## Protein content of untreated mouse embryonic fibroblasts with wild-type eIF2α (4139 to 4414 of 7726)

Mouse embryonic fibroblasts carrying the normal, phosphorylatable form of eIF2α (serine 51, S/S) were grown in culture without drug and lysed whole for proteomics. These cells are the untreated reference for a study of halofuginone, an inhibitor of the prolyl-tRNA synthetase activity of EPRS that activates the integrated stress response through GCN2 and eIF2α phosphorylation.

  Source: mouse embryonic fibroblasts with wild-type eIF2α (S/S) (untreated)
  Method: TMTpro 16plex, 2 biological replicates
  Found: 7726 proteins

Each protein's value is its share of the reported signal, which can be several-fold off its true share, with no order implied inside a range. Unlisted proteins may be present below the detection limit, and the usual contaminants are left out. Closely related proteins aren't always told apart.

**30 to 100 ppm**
  Aasdhppt
  Abcb10
  Abcc5
  Abhd16a
  Acot8
  Acsf3
  Add3
  Adi1
  Afap1l2
  Agfg2
  Ahcyl2
  Aldh4a1
  Aldh6a1
  Alkbh3
  Alkbh8
  Anapc10
  Ankib1
  Ap3s2
  Apobr
  Aptx
  Araf
  Arhgap17
  Arhgap31
  Arhgef25
  Arl14ep
  Armh3
  Arnt
  Arvcf
  Ass1
  Atp6ap2
  Atp6v1d
  B2m
  Bckdk
  Bola1
  Bri3bp
  Brpf1
  Camk1d
  Cars2
  Casp7
  Ccdc137
  Ccdc43
  Ccdc9
  Cda
  Cdca2
  Cdk8
  Cdkn2c
  Cep43
  Cep85
  Chd1l
  Chmp1a
  Chtop
  Cirbp
  Cisd3
  Clp1
  Cnnm4
  Cnot7
  Cnp
  Col7a1
  Commd10
  Cript
  Cryab
  Ctbp2
  Cyb5b
  Cyp39a1
  Dab2ip
  Dcun1d5
  Degs1
  Dennd6a
  Dhrs7
  Dkk3
  Dlc1
  Dnm3
  Dse
  Dsn1
  Dus1l
  Eef1akmt4
  Eef2k
  Epg5
  Epn3
  Eps8
  Erbb2
  Fads3
  Faim
  Fam136a
  Fam76a
  Fanci
  Fblim1
  Fbn1
  Fbxo3
  Fcgrt
  Fkbp1a
  Flad1
  Fth1
  Galnt10
  Gan
  Gbp7
  Gemin2
  Gli3
  Gnpda2
  Golph3l
  Gys1
  H2-K1
  Haus1
  Hdac4
  Hddc2
  Hdhd2
  Hsd17b7
  Hspa2
  Ifih1
  Ifitm3
  Ift25
  Imp3
  Isoc1
  Isoc2a
  Itga1
  Lamtor3
  Lamtor5
  Ldah
  Ldb1
  Limd1
  Lmbrd2
  Lpgat1
  Lrrc8e
  Map1lc3b
  Mapk8
  Mcc
  Mcrs1
  Meaf6
  Mecom
  Med10
  Med21
  Med24
  Med25
  Med27
  Mepce
  Mideas
  Mis12
  Mpc2
  Mpi
  Mrpl16
  Mrpl20
  Mrpl9
  Mrps18b
  Mrps2
  Mrps25
  Mvb12a
  Myo7a
  Naf1
  Ndufaf4
  Ndufs4
  Ndufs5
  Nfx1
  Nid2
  Nipsnap3b
  Nop10
  Nrf1
  Nsun5
  Nxt1
  Oas3
  Otulin
  Oxnad1
  Paat
  Pak3
  Pank2
  Paox
  Parp14
  Parp4
  Paxip1
  Pcdhgc3
  Pcif1
  Pde12
  Pip4p2
  Pitpnm1
  Pla2g15
  Plaur
  Plcd3
  Plekha2
  Pnpla6
  Poglut3
  Pold2
  Polr3d
  Polrmt
  Prcc
  Prkdc
  Prorsd1
  Pwwp3a
  Pyroxd1
  Q8K039 (Uncharacterized protein KIAA1143 homolog)
  Rab31
  Rap2b
  Rbmx2
  Rbx1
  Rc3h1
  Reps1
  Rictor
  Rpe
  Rpgrip1l
  Rpp40
  Rps27
  Rras
  Scaf4
  Scamp1
  Sdcbp
  Sec11a
  Senp7
  Septin6
  Serhl
  Sgo2a
  Sil1
  Sirt2
  Slc25a22
  Slc38a10
  Slc7a1
  Slirp
  Slit3
  Smad3
  Smarcal1
  Smcr8
  Smurf2
  Snf8
  Sorcs2
  Sord
  Srebf2
  Stbd1
  Stx6
  Stx7
  Stx8
  Tab2
  Taf4
  Taf5
  Tango6
  Tap2
  Tefm
  Tfb2m
  Tgfb1i1
  Tgfbr2
  Tgm2
  Them6
  Timm10b
  Timm17b
  Timm21
  Timp2
  Tmed7
  Tmem259
  Tnrc6a
  Tonsl
  Tor1a
  Tpp1
  Trmt10a
  Ttc13
  Ttc3
  Ttc5
  Tubgcp6
  Tusc3
  Ubac2
  Ube2e2
  Uevld
  Uprt
  Uqcr10
  Usp25
  Uvrag
  Vamp3
  Vamp8
  Vasn
  Vti1b
  Wdr37
  Wdr47
  Wdr62
  Xylb
  Yeats2
  Zdhhc17
  Zfhx3
  Zmat2
  Zmym3
  Znf706
  Zrsr2